## Proteins captured by diphenyliodonium probe 3aa versus no probe in mouse liver

Pieces of fresh mouse liver were incubated with the clickable diphenyliodonium probe 3aa (30 µM, 1 h) or with buffer alone. Labelled proteins were then joined to biotin by click chemistry and pulled down on streptavidin. Diarylhalonium probes are thought to be activated by reduction, giving aryl radicals that covalently tag amino acids near the active sites of oxidoreductases. Comparing each pull-down with the no-probe control separates probe-labelled proteins from proteins that stick to the beads regardless.

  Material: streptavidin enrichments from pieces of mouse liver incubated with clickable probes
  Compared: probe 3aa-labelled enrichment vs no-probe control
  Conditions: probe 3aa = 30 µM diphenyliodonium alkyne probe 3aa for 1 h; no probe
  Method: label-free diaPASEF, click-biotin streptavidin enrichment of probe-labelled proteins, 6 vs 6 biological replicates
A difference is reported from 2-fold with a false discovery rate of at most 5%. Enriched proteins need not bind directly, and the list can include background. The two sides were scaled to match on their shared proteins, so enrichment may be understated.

Of 3526 proteins compared, 15 were enriched.

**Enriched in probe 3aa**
Retinol dehydrogenase 7 (Rdh7/Hsd17b6): 5.2-fold, 6/6 agree; Mitochondrial carnitine/acylcarnitine carrier protein (Slc25a20): 4.1-fold, 6/6 agree; Scavenger receptor class B member 1 (Scarb1): 3.5-fold, 6/6 agree; Flavin-containing monooxygenase 1 (Fmo1): 3.2-fold, 6/6 agree; Glutaredoxin-related protein 5, mitochondrial (Glrx5): 3.1-fold, 6/6 agree; Vitamin K epoxide reductase complex subunit 1-like protein 1 (Vkorc1l1): 3.1-fold, 6/6 agree; Sterol 26-hydroxylase, mitochondrial (Cyp27a1): 3.1-fold, 6/6 agree; Heme oxygenase 2 (Hmox2): 2.7-fold, 6/6 agree; Proline dehydrogenase 1, mitochondrial (Prodh): 2.5-fold, 6/6 agree; Succinate dehydrogenase cytochrome b560 subunit, mitochondrial (Sdhc): 2.5-fold, 6/6 agree; Retinol dehydrogenase 16 (Rdh16): 2.5-fold, 6/6 agree; StAR-related lipid transfer protein 7, mitochondrial (Stard7): 2.1-fold, 4/4 agree; Cytochrome P450 3A41 (Cyp3a41a): 2.1-fold, 4/4 agree; 24-hydroxycholesterol 7-alpha-hydroxylase (Cyp39a1): 2-fold, 6/6 agree; Cysteine desulfurase (Nfs1): 2-fold, 6/6 agree.

Most of the enriched proteins are oxidoreductases of several subclasses: retinol dehydrogenases 7 and 16, flavin-containing monooxygenase 1, the cytochrome P450s CYP27A1, CYP3A41 and CYP39A1, heme oxygenase 2, proline dehydrogenase and the succinate dehydrogenase cytochrome b subunit. Some are not redox enzymes, such as the mitochondrial carnitine/acylcarnitine carrier, scavenger receptor SR-BI and STARD7, and may be off-targets labelled because they sit near a reactive radical. The folds are modest because the control still holds proteins that bind streptavidin beads without any probe.